## XP_003131408.3 – dual specificity protein phosphatase 3, Sus scrofa

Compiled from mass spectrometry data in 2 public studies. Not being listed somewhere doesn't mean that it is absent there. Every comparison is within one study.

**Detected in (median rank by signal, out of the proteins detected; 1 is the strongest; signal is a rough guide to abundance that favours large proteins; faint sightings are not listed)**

• triceps brachii muscle  rank 360 of 950 (1 study)
• biceps femoris muscle  rank 360 of 910 (1 study)
• skeletal muscle  rank 640 of 1800 (2 studies, 580 to 700)
• heart  rank 920 of 1700 (1 study)
• skeletal muscle (thigh)  rank 990 of 1700 (1 study)